## ACP synthase (SAUSA300_0041), Staphylococcus aureus [A0A0H2XID6]

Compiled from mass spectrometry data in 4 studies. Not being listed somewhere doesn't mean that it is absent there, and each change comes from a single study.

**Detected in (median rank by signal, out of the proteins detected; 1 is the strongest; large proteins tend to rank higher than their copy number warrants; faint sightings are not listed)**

* cultured cells: #1200 of 1900 (1 study)

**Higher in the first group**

* cells of Staphylococcus aureus USA300 LAC grown in TSB | 16 h vs 3 h of growth | 1.7x (n=4)
* Staphylococcus aureus JE2 (MRSA) cultures grown on agar | growth in milk vs growth on BHI | 2.1x (n=5)

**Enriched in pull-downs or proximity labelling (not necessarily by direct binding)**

* probe-labelled proteins enriched from live Staphylococcus aureus USA300 TnpdxS cells | PL11 probe enrichment vs DMSO | quantified only in PL11 (n=3)